Title: maa – Maltose acetyltransferase, Pseudomonas putida

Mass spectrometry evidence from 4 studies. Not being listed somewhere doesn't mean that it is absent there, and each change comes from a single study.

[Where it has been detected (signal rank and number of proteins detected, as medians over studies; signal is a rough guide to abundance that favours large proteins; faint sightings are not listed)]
- cultured cells [#1500 of 2600 (4 studies, 1200 to 1600)]

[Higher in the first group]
- engineered Pseudomonas putida KT2440 strain grown in M9 minimal medium; p-coumarate added to D-alanine and L-malate vs D-alanine and L-malate alone: 5.5× (n=3)

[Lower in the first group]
- Pseudomonas putida KT2440 cells; 50 uM PQQ vs DMSO, start-phase culture: 3.1× (n=4)